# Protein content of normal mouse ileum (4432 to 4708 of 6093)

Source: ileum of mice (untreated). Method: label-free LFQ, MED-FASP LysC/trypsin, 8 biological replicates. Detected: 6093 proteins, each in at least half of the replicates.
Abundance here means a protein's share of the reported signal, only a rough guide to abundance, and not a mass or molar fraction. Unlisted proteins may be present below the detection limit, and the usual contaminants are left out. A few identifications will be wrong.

| rank | gene | name | share (ppm) | seen in |
| --- | --- | --- | --- | --- |
| 4432 | Hdhd5 | Haloacid dehalogenase-like hydrolase domain-containing 5 | 9.7 | 8/8 |
| 4433 | Aktip | AKT-interacting protein | 9.7 | 8/8 |
| 4434 | Atp2c1 | Calcium-transporting ATPase type 2C member 1 | 9.6 | 8/8 |
| 4435 | Zbtb8os | Protein archease | 9.6 | 8/8 |
| 4436 | Ube2h | Ubiquitin-conjugating enzyme E2 H | 9.6 | 8/8 |
| 4437 | Mrps18a | Large ribosomal subunit protein mL66 | 9.6 | 8/8 |
| 4438 | Ldlr | Low-density lipoprotein receptor | 9.6 | 8/8 |
| 4439 | Emc4 | ER membrane protein complex subunit 4 | 9.6 | 8/8 |
| 4440 | Pex13 | Peroxisomal membrane protein PEX13 | 9.6 | 8/8 |
| 4441 | Synrg | Synergin gamma | 9.6 | 8/8 |
| 4442 | Nol11 | Nucleolar protein 11 | 9.6 | 8/8 |
| 4443 | Dennd2d | DENN domain-containing protein 2D | 9.6 | 8/8 |
| 4444 | Aamp | Angio-associated migratory cell protein | 9.6 | 8/8 |
| 4445 | Slc35a1 | CMP-sialic acid transporter | 9.6 | 8/8 |
| 4446 | Slc39a11 | Zinc transporter ZIP11 | 9.6 | 8/8 |
| 4447 | Tmem259 | Membralin | 9.6 | 8/8 |
| 4448 | Hdac6 | Protein deacetylase HDAC6 | 9.6 | 8/8 |
| 4449 | Ccdc88b | Coiled-coil domain-containing protein 88B | 9.6 | 8/8 |
| 4450 | Gabarap | Gamma-aminobutyric acid receptor-associated protein | 9.5 | 8/8 |
| 4451 | Rbm5 | RNA-binding protein 5 | 9.5 | 8/8 |
| 4452 | Dcaf7 | DDB1- and CUL4-associated factor 7 | 9.5 | 8/8 |
| 4453 | Trappc10 | Trafficking protein particle complex subunit 10 | 9.5 | 8/8 |
| 4454 | Utp11 | Probable U3 small nucleolar RNA-associated protein 11 | 9.5 | 8/8 |
| 4455 | Sh2d4a | SH2 domain-containing protein 4A | 9.5 | 8/8 |
| 4456 | Ppp1r21 | Protein phosphatase 1 regulatory subunit 21 | 9.5 | 8/8 |
| 4457 | Tom1l1 | TOM1-like protein 1 | 9.5 | 8/8 |
| 4458 | Thoc5 | THO complex subunit 5 homolog | 9.5 | 8/8 |
| 4459 | Ubxn7 | UBX domain-containing protein 7 | 9.5 | 8/8 |
| 4460 | Sestd1 | SEC14 domain and spectrin repeat-containing protein 1 | 9.5 | 8/8 |
| 4461 | Rnf126 | E3 ubiquitin-protein ligase RNF126 | 9.5 | 8/8 |
| 4462 | Pam | Peptidyl-glycine alpha-amidating monooxygenase | 9.5 | 8/8 |
| 4463 | Selenoh | Selenoprotein H | 9.5 | 8/8 |
| 4464 | Txnip | Thioredoxin-interacting protein | 9.5 | 8/8 |
| 4465 | Ncald | Neurocalcin-delta | 9.4 | 8/8 |
| 4466 | Lsm12 | Protein LSM12 | 9.4 | 8/8 |
| 4467 | Sdcbp2 | Syntenin-2 | 9.4 | 8/8 |
| 4468 | Dnph1 | 5-hydroxymethyl-dUMP N-hydrolase | 9.4 | 8/8 |
| 4469 | Zfyve1 | Zinc finger FYVE domain-containing protein 1 | 9.4 | 8/8 |
| 4470 | Ehmt2 | Histone-lysine N-methyltransferase EHMT2 | 9.4 | 8/8 |
| 4471 | Zc3h4 | Zinc finger CCCH domain-containing protein 4 | 9.4 | 8/8 |
| 4472 | Med23 | Mediator of RNA polymerase II transcription subunit 23 | 9.4 | 8/8 |
| 4473 | Bud23 | 18S rRNA (guanine-N(7))-methyltransferase | 9.4 | 8/8 |
| 4474 | Itga4 | Integrin alpha-4 | 9.3 | 7/8 |
| 4475 | Trim12c | Tripartite motif-containing 12C | 9.3 | 8/8 |
| 4476 | Mvk | Mevalonate kinase | 9.3 | 8/8 |
| 4477 | Trip13 | Pachytene checkpoint protein 2 homolog | 9.3 | 8/8 |
| 4478 | Tmem70 | Transmembrane protein 70, mitochondrial | 9.3 | 8/8 |
| 4479 | Aifm2 | Ferroptosis suppressor protein 1 | 9.3 | 8/8 |
| 4480 | Fhit | Bis(5'-adenosyl)-triphosphatase | 9.3 | 8/8 |
| 4481 | Ttc27 | Tetratricopeptide repeat protein 27 | 9.3 | 8/8 |
| 4482 | Mgat5 | Alpha-1,6-mannosylglycoprotein 6-beta-N-acetylglucosaminyltransferase A | 9.3 | 8/8 |
| 4483 | Chchd7 | Coiled-coil-helix-coiled-coil-helix domain-containing protein 7 | 9.3 | 8/8 |
| 4484 | Ccdc168 | Coiled-coil domain containing 168 | 9.2 | 7/8 |
| 4485 | Yif1b | Protein YIF1B | 9.2 | 7/8 |
| 4486 | Crlf3 | Cytokine receptor-like factor 3 | 9.2 | 8/8 |
| 4487 | Hdgfl3 | Hepatoma-derived growth factor-related protein 3 | 9.2 | 8/8 |
| 4488 | Cldn4 | Claudin-4 | 9.2 | 8/8 |
| 4489 | Exosc8 | Exosome complex component RRP43 | 9.2 | 8/8 |
| 4490 | Tubb3 | Tubulin beta-3 chain | 9.2 | 8/8 |
| 4491 | Sncg | Gamma-synuclein | 9.2 | 8/8 |
| 4492 | Pex3 | Peroxisomal biogenesis factor 3 | 9.2 | 8/8 |
| 4493 | Ppil2 | RING-type E3 ubiquitin-protein ligase PPIL2 | 9.2 | 8/8 |
| 4494 | Pum3 | Pumilio homolog 3 | 9.2 | 8/8 |
| 4495 | Yipf6 | Protein YIPF6 | 9.1 | 8/8 |
| 4496 | Rasal3 | RAS protein activator like-3 | 9.1 | 6/8 |
| 4497 | Lmtk2 | Serine/threonine-protein kinase LMTK2 | 9.1 | 8/8 |
| 4498 | Unc119b | Protein unc-119 homolog B | 9.1 | 8/8 |
| 4499 | Prkd2 | Serine/threonine-protein kinase D2 | 9.1 | 8/8 |
| 4500 | Nek9 | Serine/threonine-protein kinase Nek9 | 9.1 | 8/8 |
| 4501 | Septin10 | Septin-10 | 9.1 | 8/8 |
| 4502 | Sms | Spermine synthase | 9.1 | 7/8 |
| 4503 | Get4 | Golgi to ER traffic protein 4 homolog | 9.1 | 8/8 |
| 4504 | Pacs1 | Phosphofurin acidic cluster sorting protein 1 | 9.1 | 8/8 |
| 4505 | Trmt5 | tRNA (guanine(37)-N(1))-methyltransferase | 9.1 | 8/8 |
| 4506 | Suz12 | Polycomb protein Suz12 | 9 | 8/8 |
| 4507 | Jchain | Immunoglobulin J chain | 9 | 8/8 |
| 4508 | Styk1 | Tyrosine-protein kinase STYK1 | 9 | 8/8 |
| 4509 | Ddx56 | Probable ATP-dependent RNA helicase DDX56 | 9 | 8/8 |
| 4510 | Rce1 | CAAX prenyl protease 2 | 9 | 8/8 |
| 4511 | Mrps25 | Small ribosomal subunit protein mS25 | 9 | 8/8 |
| 4512 | Ctdsp1 | Carboxy-terminal domain RNA polymerase II polypeptide A small phosphatase 1 | 9 | 7/8 |
| 4513 | Romo1 | Reactive oxygen species modulator 1 | 9 | 8/8 |
| 4514 | Avl9 | Late secretory pathway protein AVL9 homolog | 9 | 8/8 |
| 4515 | Tmem30a | Cell cycle control protein 50A | 9 | 8/8 |
| 4516 | Sytl1 | Synaptotagmin-like protein 1 | 9 | 8/8 |
| 4517 | Arid2 | AT-rich interactive domain-containing protein 2 | 9 | 8/8 |
| 4518 | Vcan | Versican core protein | 9 | 8/8 |
| 4519 | Ppwd1 | Peptidylprolyl isomerase domain and WD repeat-containing protein 1 | 9 | 8/8 |
| 4520 | Clec2d | C-type lectin domain family 2 member D | 9 | 8/8 |
| 4521 | Rwdd1 | RWD domain-containing protein 1 | 9 | 8/8 |
| 4522 | Agt | Angiotensinogen | 9 | 8/8 |
| 4523 | Abcc4 | ATP-binding cassette sub-family C member 4 | 9 | 8/8 |
| 4524 | Pnpla2 | Patatin-like phospholipase domain-containing protein 2 | 9 | 8/8 |
| 4525 | Nfyc | Nuclear transcription factor Y subunit gamma | 9 | 8/8 |
| 4526 | Nek7 | Serine/threonine-protein kinase Nek7 | 8.9 | 8/8 |
| 4527 | Gbp6 | Guanylate-binding protein 6 | 8.9 | 8/8 |
| 4528 | Gcc1 | GRIP and coiled-coil domain-containing protein 1 | 8.9 | 8/8 |
| 4529 | Q6PIU9 | Uncharacterized protein FLJ45252 homolog | 8.9 | 8/8 |
| 4530 | Psmg3 | Proteasome assembly chaperone 3 | 8.9 | 8/8 |
| 4531 | Tmc4 | Voltage-gated chloride channel TMC4 | 8.9 | 8/8 |
| 4532 | Sp3 | Transcription factor Sp3 | 8.9 | 8/8 |
| 4533 | Ankrd28 | Serine/threonine-protein phosphatase 6 regulatory ankyrin repeat subunit A | 8.9 | 8/8 |
| 4534 | Lsm1 | U6 snRNA-associated Sm-like protein LSm1 | 8.9 | 8/8 |
| 4535 | Utp15 | U3 small nucleolar RNA-associated protein 15 homolog | 8.9 | 8/8 |
| 4536 | Iqsec1 | IQ motif and SEC7 domain-containing protein 1 | 8.9 | 8/8 |
| 4537 | Wdr81 | WD repeat-containing protein 81 | 8.9 | 8/8 |
| 4538 | Kyat1 | Kynurenine--oxoglutarate transaminase 1 | 8.9 | 8/8 |
| 4539 | Pdpk1 | 3-phosphoinositide-dependent protein kinase 1 | 8.9 | 8/8 |
| 4540 | Plod3 | Multifunctional procollagen lysine hydroxylase and glycosyltransferase LH3 | 8.9 | 8/8 |
| 4541 | Sipa1l3 | Signal-induced proliferation-associated 1-like protein 3 | 8.9 | 8/8 |
| 4542 | Lpcat1 | Lysophosphatidylcholine acyltransferase 1 | 8.9 | 8/8 |
| 4543 | Sirpa | Tyrosine-protein phosphatase non-receptor type substrate 1 | 8.9 | 8/8 |
| 4544 | Bcas2 | Pre-mRNA-splicing factor SPF27 | 8.9 | 8/8 |
| 4545 | Micall2 | MICAL-like protein 2 | 8.9 | 8/8 |
| 4546 | Ccdc97 | Coiled-coil domain-containing protein 97 | 8.9 | 7/8 |
| 4547 | Gan | Gigaxonin | 8.8 | 8/8 |
| 4548 | Srek1 | Splicing regulatory glutamine/lysine-rich protein 1 | 8.8 | 8/8 |
| 4549 | Nacc1 | Nucleus accumbens-associated protein 1 | 8.8 | 8/8 |
| 4550 | Rnaseh2b | Ribonuclease H2 subunit B | 8.8 | 8/8 |
| 4551 | Mdc1 | Mediator of DNA damage checkpoint protein 1 | 8.8 | 8/8 |
| 4552 | Fam3a | Protein FAM3A | 8.8 | 8/8 |
| 4553 | Vps39 | Vam6/Vps39-like protein | 8.8 | 8/8 |
| 4554 | Rtn4ip1 | NAD(P)H oxidoreductase RTN4IP1, mitochondrial | 8.8 | 8/8 |
| 4555 | Arhgef11 | Rho guanine nucleotide exchange factor 11 | 8.8 | 8/8 |
| 4556 | Fam8a1 | Family with sequence similarity 8, member A1 | 8.8 | 8/8 |
| 4557 | Cyb561d2 | Transmembrane reductase CYB561D2 | 8.8 | 8/8 |
| 4558 | Rpp25l | Ribonuclease P protein subunit p25-like protein | 8.8 | 8/8 |
| 4559 | Ints14 | Integrator complex subunit 14 | 8.8 | 8/8 |
| 4560 | Bysl | Bystin | 8.8 | 8/8 |
| 4561 | Herpud1 | Homocysteine-responsive endoplasmic reticulum-resident ubiquitin-like domain member 1 protein | 8.8 | 8/8 |
| 4562 | Pus1 | Pseudouridylate synthase 1 homolog | 8.8 | 8/8 |
| 4563 | Nufip2 | FMR1-interacting protein NUFIP2 | 8.7 | 8/8 |
| 4564 | Panx1 | Pannexin-1 | 8.7 | 8/8 |
| 4565 | Rep15 | Rab15 effector protein | 8.7 | 8/8 |
| 4566 | Lyplal1 | Lysophospholipase-like protein 1 | 8.7 | 8/8 |
| 4567 | Map2k6 | Dual specificity mitogen-activated protein kinase kinase 6 | 8.7 | 8/8 |
| 4568 | Naa20 | N-alpha-acetyltransferase 20 | 8.7 | 8/8 |
| 4569 | Polr3a | DNA-directed RNA polymerase | 8.7 | 8/8 |
| 4570 | Nemp1 | Nuclear envelope integral membrane protein 1 | 8.7 | 4/8 |
| 4571 | Itgb3 | Integrin beta-3 | 8.7 | 8/8 |
| 4572 | Rnf2 | E3 ubiquitin-protein ligase RING2 | 8.7 | 7/8 |
| 4573 | Ppfibp1 | Liprin-beta-1 | 8.7 | 8/8 |
| 4574 | Elmod2 | ELMO domain-containing protein 2 | 8.7 | 8/8 |
| 4575 | Gpam | Glycerol-3-phosphate acyltransferase 1, mitochondrial | 8.7 | 8/8 |
| 4576 | Ap4e1 | AP-4 complex subunit epsilon-1 | 8.7 | 8/8 |
| 4577 | Vtn | Vitronectin | 8.7 | 8/8 |
| 4578 | Smad1 | Mothers against decapentaplegic homolog 1 | 8.7 | 8/8 |
| 4579 | Rasa1 | Ras GTPase-activating protein 1 | 8.7 | 8/8 |
| 4580 | Zranb2 | Zinc finger Ran-binding domain-containing protein 2 | 8.7 | 8/8 |
| 4581 | Surf6 | Surfeit locus protein 6 | 8.7 | 8/8 |
| 4582 | Mtfp1 | Mitochondrial fission process protein 1 | 8.7 | 8/8 |
| 4583 | Ints11 | Integrator complex subunit 11 | 8.7 | 8/8 |
| 4584 | Rpap3 | RNA polymerase II-associated protein 3 | 8.6 | 8/8 |
| 4585 | Tmf1 | TATA element modulatory factor | 8.6 | 7/8 |
| 4586 | Efemp2 | EGF-containing fibulin-like extracellular matrix protein 2 | 8.6 | 8/8 |
| 4587 | Polr1g | DNA-directed RNA polymerase I subunit RPA34 | 8.6 | 6/8 |
| 4588 | Msrb3 | Methionine-R-sulfoxide reductase B3, mitochondrial | 8.6 | 8/8 |
| 4589 | Lcp2 | Lymphocyte cytosolic protein 2 | 8.6 | 7/8 |
| 4590 | Abhd3 | Phospholipase ABHD3 | 8.6 | 8/8 |
| 4591 | Dpagt1 | UDP-N-acetylglucosamine--dolichyl-phosphate N-acetylglucosaminephosphotransferase | 8.6 | 8/8 |
| 4592 | Qki | KH domain-containing RNA-binding protein QKI | 8.6 | 8/8 |
| 4593 | Supt4h1b/Supt4h1a | Transcription elongation factor SPT4-B | 8.6 | 8/8 |
| 4594 | Ncaph | Condensin complex subunit 2 | 8.6 | 8/8 |
| 4595 | Taf5 | Transcription initiation factor TFIID subunit 5 | 8.6 | 8/8 |
| 4596 | Camk2g | Calcium/calmodulin-dependent protein kinase type II subunit gamma | 8.6 | 8/8 |
| 4597 | Bltp1 | Bridge-like lipid transfer protein family member 1 | 8.6 | 5/8 |
| 4598 | Gyg1 | Glycogenin-1 | 8.5 | 8/8 |
| 4599 | Defa39 | CRS1C-3 | 8.5 | 8/8 |
| 4600 | Slx9 | Ribosome biogenesis protein SLX9 homolog | 8.5 | 8/8 |
| 4601 | Polr1c | DNA-directed RNA polymerases I and III subunit RPAC1 | 8.5 | 8/8 |
| 4602 | Cyfip2 | Cytoplasmic FMR1-interacting protein 2 | 8.5 | 8/8 |
| 4603 | Alox5ap | Arachidonate 5-lipoxygenase-activating protein | 8.5 | 4/8 |
| 4604 | Slc2a9 | Solute carrier family 2, facilitated glucose transporter member 9 | 8.5 | 8/8 |
| 4605 | Slc4a1ap | Solute carrier family 4 (anion exchanger), member 1, adaptor protein | 8.5 | 8/8 |
| 4606 | Cldn2 | Claudin-2 | 8.5 | 8/8 |
| 4607 | Slc5a4a | Solute carrier family 5 member 4A | 8.5 | 7/8 |
| 4608 | Mfsd6 | Major facilitator superfamily domain-containing protein 6 | 8.5 | 8/8 |
| 4609 | Sipa1 | Signal-induced proliferation-associated protein 1 | 8.5 | 8/8 |
| 4610 | Vma22 | Vacuolar ATPase assembly protein VMA22 | 8.5 | 8/8 |
| 4611 | Mboat1 | Membrane-bound glycerophospholipid O-acyltransferase 1 | 8.5 | 8/8 |
| 4612 | Eln | Elastin | 8.4 | 8/8 |
| 4613 | Clps | Colipase | 8.4 | 8/8 |
| 4614 | Gnb4 | Guanine nucleotide-binding protein subunit beta-4 | 8.4 | 8/8 |
| 4615 | Gpr108 | Protein GPR108 | 8.4 | 8/8 |
| 4616 | Slc6a8 | Sodium- and chloride-dependent creatine transporter 1 | 8.4 | 7/8 |
| 4617 | Pcm1 | Pericentriolar material 1 protein | 8.4 | 8/8 |
| 4618 | Spg11 | Spatacsin | 8.4 | 8/8 |
| 4619 | Mthfd2 | Bifunctional methylenetetrahydrofolate dehydrogenase/cyclohydrolase, mitochondrial | 8.4 | 8/8 |
| 4620 | Pop1 | Processing of precursor 1, ribonuclease P/MRP family, (S. cerevisiae) | 8.4 | 8/8 |
| 4621 | Ctrb1 | Chymotrypsinogen B | 8.4 | 7/8 |
| 4622 | Dguok | Deoxyguanosine kinase, mitochondrial | 8.4 | 8/8 |
| 4623 | Mtif2 | Translation initiation factor IF-2, mitochondrial | 8.3 | 8/8 |
| 4624 | Plekha2 | Pleckstrin homology domain-containing family A member 2 | 8.3 | 8/8 |
| 4625 | Ptprn | Receptor-type tyrosine-protein phosphatase-like N | 8.3 | 8/8 |
| 4626 | Rint1 | RAD50-interacting protein 1 | 8.3 | 8/8 |
| 4627 | Bckdk | Branched-chain alpha-ketoacid dehydrogenase kinase | 8.3 | 8/8 |
| 4628 | Plpp6 | Polyisoprenoid diphosphate/phosphate phosphohydrolase PLPP6 | 8.3 | 8/8 |
| 4629 | Ptpn2 | Tyrosine-protein phosphatase non-receptor type 2 | 8.3 | 8/8 |
| 4630 | Igfbp7 | Insulin-like growth factor-binding protein 7 | 8.3 | 8/8 |
| 4631 | Fer1l6 |  | 8.3 | 8/8 |
| 4632 | Ube2g1 | Ubiquitin-conjugating enzyme E2 G1 | 8.3 | 8/8 |
| 4633 | Tbck | TBC domain-containing protein kinase-like protein | 8.3 | 8/8 |
| 4634 | Pip4p2 | Type 2 phosphatidylinositol 4,5-bisphosphate 4-phosphatase | 8.3 | 8/8 |
| 4635 | Pank1 | Pantothenate kinase 1 | 8.3 | 8/8 |
| 4636 | Hdac10 | Polyamine deacetylase HDAC10 | 8.2 | 8/8 |
| 4637 | Degs2 | Sphingolipid delta(4)-desaturase/C4-monooxygenase DES2 | 8.2 | 8/8 |
| 4638 | Plek2 | Pleckstrin-2 | 8.2 | 8/8 |
| 4639 | Bccip | BRCA2 and CDKN1A-interacting protein | 8.2 | 8/8 |
| 4640 | Gys1 | Glycogen [starch] synthase, muscle | 8.2 | 8/8 |
| 4641 | Pik3c3 | Phosphatidylinositol 3-kinase catalytic subunit type 3 | 8.2 | 8/8 |
| 4642 | Hypk | Huntingtin-interacting protein K | 8.2 | 7/8 |
| 4643 | Pde4d | 3',5'-cyclic-AMP phosphodiesterase 4D | 8.2 | 8/8 |
| 4644 | Serinc3 | Serine incorporator 3 | 8.2 | 8/8 |
| 4645 | Ccdc12 | Coiled-coil domain-containing protein 12 | 8.2 | 8/8 |
| 4646 | Dxo | Decapping and exoribonuclease protein | 8.2 | 8/8 |
| 4647 | Lgr4 | Leucine-rich repeat-containing G-protein coupled receptor 4 | 8.2 | 8/8 |
| 4648 | Blnk | B-cell linker protein | 8.1 | 8/8 |
| 4649 | Wdr44 | WD repeat-containing protein 44 | 8.1 | 8/8 |
| 4650 | Cdh13 | Cadherin-13 | 8.1 | 8/8 |
| 4651 | Gtf2a2 | Transcription initiation factor IIA subunit 2 | 8.1 | 4/8 |
| 4652 | Cd2bp2 | CD2 antigen cytoplasmic tail-binding protein 2 | 8.1 | 8/8 |
| 4653 | Nf1 | Neurofibromin | 8.1 | 8/8 |
| 4654 | Fhip2a | FHF complex subunit HOOK interacting protein 2A | 8.1 | 8/8 |
| 4655 | Fbln2 | Fibulin-2 | 8.1 | 8/8 |
| 4656 | Actb | Actin, beta | 8.1 | 8/8 |
| 4657 | Paxbp1 | PAX3- and PAX7-binding protein 1 | 8 | 8/8 |
| 4658 | Pin4 | Peptidyl-prolyl cis-trans isomerase NIMA-interacting 4 | 8 | 8/8 |
| 4659 | Ntpcr | Cancer-related nucleoside-triphosphatase homolog | 8 | 8/8 |
| 4660 | Ms4a1 | B-lymphocyte antigen CD20 | 8 | 8/8 |
| 4661 | Pcid2 | PCI domain-containing protein 2 | 8 | 8/8 |
| 4662 | Q9CYS6 | Uncharacterized protein C2orf72 homolog | 8 | 8/8 |
| 4663 | Afg1l | AFG1-like ATPase | 8 | 8/8 |
| 4664 | Scn7a | Sodium channel protein type 7 subunit alpha | 8 | 8/8 |
| 4665 | Abcc2 | ATP-binding cassette sub-family C member 2 | 8 | 8/8 |
| 4666 | Atp8a1 | Phospholipid-transporting ATPase IA | 8 | 8/8 |
| 4667 | Ddx50 | ATP-dependent RNA helicase DDX50 | 8 | 8/8 |
| 4668 | Minpp1 | Multiple inositol polyphosphate phosphatase 1 | 8 | 8/8 |
| 4669 | Heatr6 | HEAT repeat-containing protein 6 | 8 | 8/8 |
| 4670 | Atg16l1 | Autophagy-related protein 16-1 | 8 | 7/8 |
| 4671 | Atp11b | Phospholipid-transporting ATPase IF | 8 | 8/8 |
| 4672 | Dgkq | Diacylglycerol kinase theta | 8 | 8/8 |
| 4673 | Mrs2 | Magnesium transporter MRS2 homolog, mitochondrial | 8 | 8/8 |
| 4674 | Ddx41 | Probable ATP-dependent RNA helicase DDX41 | 7.9 | 8/8 |
| 4675 | Leo1 | RNA polymerase-associated protein LEO1 | 7.9 | 6/8 |
| 4676 | Isy1 | Pre-mRNA-splicing factor ISY1 homolog | 7.9 | 8/8 |
| 4677 | Arl3 | ADP-ribosylation factor-like protein 3 | 7.9 | 8/8 |
| 4678 | Cmc1 | COX assembly mitochondrial protein homolog | 7.9 | 8/8 |
| 4679 | Ubxn6 | UBX domain-containing protein 6 | 7.9 | 8/8 |
| 4680 | Ero1b | ERO1-like protein beta | 7.9 | 8/8 |
| 4681 | Pqbp1 | Polyglutamine-binding protein 1 | 7.9 | 8/8 |
| 4682 | Yif1a | Protein YIF1A | 7.9 | 7/8 |
| 4683 | Oxnad1 | Oxidoreductase NAD-binding domain-containing protein 1 | 7.9 | 8/8 |
| 4684 | Enpp4 | Bis(5'-adenosyl)-triphosphatase enpp4 | 7.9 | 8/8 |
| 4685 | Kidins220 | Kinase D-interacting substrate of 220 kDa | 7.9 | 8/8 |
| 4686 | Rnase4 | Ribonuclease 4 | 7.9 | 6/8 |
| 4687 | Anapc5 | Anaphase-promoting complex subunit 5 | 7.9 | 6/8 |
| 4688 | Dnmt3a | DNA (cytosine-5)-methyltransferase 3A | 7.9 | 8/8 |
| 4689 | Fbxl15 | F-box/LRR-repeat protein 15 | 7.9 | 8/8 |
| 4690 | Acp5 | Tartrate-resistant acid phosphatase type 5 | 7.9 | 8/8 |
| 4691 | Wars2 | Tryptophan--tRNA ligase, mitochondrial | 7.9 | 8/8 |
| 4692 | Tcea3 | Transcription elongation factor A protein 3 | 7.9 | 8/8 |
| 4693 | Eno3 | Beta-enolase | 7.9 | 8/8 |
| 4694 | Sh3kbp1 | SH3 domain-containing kinase-binding protein 1 | 7.9 | 8/8 |
| 4695 | Trappc6b | Trafficking protein particle complex subunit 6B | 7.9 | 8/8 |
| 4696 | Paf1 | RNA polymerase II-associated factor 1 homolog | 7.8 | 8/8 |
| 4697 | Mrc2 | C-type mannose receptor 2 | 7.8 | 8/8 |
| 4698 | Atg5 | Autophagy protein 5 | 7.8 | 8/8 |
| 4699 | Kmt5c | Histone-lysine N-methyltransferase KMT5C | 7.8 | 8/8 |
| 4700 | Prkdc | DNA-dependent protein kinase catalytic subunit | 7.8 | 7/8 |
| 4701 | Ccdc134 | Coiled-coil domain-containing protein 134 | 7.8 | 8/8 |
| 4702 | Ythdc1 | YTH domain-containing protein 1 | 7.8 | 8/8 |
| 4703 | Slc31a1 | High affinity copper uptake protein 1 | 7.8 | 7/8 |
| 4704 | Ormdl3 | ORM1-like protein 3 | 7.8 | 7/8 |
| 4705 | Enpp3 | Ectonucleotide pyrophosphatase/phosphodiesterase family member 3 | 7.8 | 8/8 |
| 4706 | Pvr | Poliovirus receptor | 7.8 | 8/8 |
| 4707 | Plscr3 | Phospholipid scramblase 3 | 7.8 | 8/8 |
| 4708 | Mcur1 | Mitochondrial calcium uniporter regulator 1 | 7.8 | 8/8 |